# MSMEG_2666 Multimeric flavodoxin WrbA in Mycolicibacterium smegmatis

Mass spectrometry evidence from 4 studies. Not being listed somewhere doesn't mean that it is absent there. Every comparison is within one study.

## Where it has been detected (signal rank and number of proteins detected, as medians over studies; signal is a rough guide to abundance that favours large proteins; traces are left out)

cultured cells — no. 1500 of 3100 (4 studies, 600 to 1500)

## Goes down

ΔaltRP deletion vs ΔaltRP complemented with the altRP operon, zinc-limited — cell lysates of Mycolicibacterium smegmatis mc2155 cultured in Sauton's medium without zinc supplementation — 1.9-fold (n=5)
ΔaltRP deletion vs ΔaltRP complemented with the altRP operon, zinc-limited — ribosomes purified by sucrose cushion from Mycolicibacterium smegmatis mc2155 cultured in Sauton's medium without zinc supplementation — quantified only in complemented (n=5)